**Arabidopsis thaliana MPK15 (Mitogen-activated protein kinase 15)**

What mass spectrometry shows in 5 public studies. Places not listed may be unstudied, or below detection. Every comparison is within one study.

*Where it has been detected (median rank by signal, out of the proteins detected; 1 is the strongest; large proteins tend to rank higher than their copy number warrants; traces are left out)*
• seedling | rank 3000 of 5500 (2 studies, 2600 to 3300)

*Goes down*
• Arabidopsis thaliana plants | nitrogen starvation vs control with nitrogen, in atg5 knockout | 1.5x (n=4)

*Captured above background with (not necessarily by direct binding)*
• click-enriched newly synthesized proteins from Arabidopsis thaliana seedlings | AHA-labelled click enrichment vs no-AHA control | 4.2x (n=4)

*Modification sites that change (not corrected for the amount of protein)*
• S241 phosphorylation (Q9C9U4): Arabidopsis thaliana suspension cell cultures | phosphate vs phosphate-starved | 9x higher (n=4)
• T252 phosphorylation (Q9C9U4): Arabidopsis thaliana suspension cell cultures | phosphite vs phosphate-starved | 6.7x higher (n=3)